# TG 18:1_16:0_20:3

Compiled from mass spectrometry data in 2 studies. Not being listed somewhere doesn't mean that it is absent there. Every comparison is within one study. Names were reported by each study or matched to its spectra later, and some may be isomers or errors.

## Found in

blood plasma (Homo sapiens) [1 study]
lung (Mus musculus) [1 study]
lung (Mus musculus with Mycobacterium tuberculosis) [1 study]

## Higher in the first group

blood plasma of adult human donors; diabetic kidney disease vs healthy control: 1.7-fold (n=15)

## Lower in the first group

lung of adult female BALB/c mice; 12 weeks after Mycobacterium tuberculosis infection vs uninfected: 2.4-fold (n=5)